Cricetulus griseus I79_006726 (Protein quaking) [G3H8M2]

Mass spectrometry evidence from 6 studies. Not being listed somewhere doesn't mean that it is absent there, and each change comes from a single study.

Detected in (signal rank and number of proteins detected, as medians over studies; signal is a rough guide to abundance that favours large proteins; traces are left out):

V79 cells	rank 670 of 2200 (1 study)
CHO-K1 cells	rank 1100 of 3700 (4 studies, 480 to 1400)
CHO-K1GS cells	rank 1900 of 4700 (1 study)

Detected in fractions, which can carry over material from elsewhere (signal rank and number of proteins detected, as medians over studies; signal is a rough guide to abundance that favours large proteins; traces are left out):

CHO cells, subcellular fractions pooled	rank 1100 of 4600 (1 study)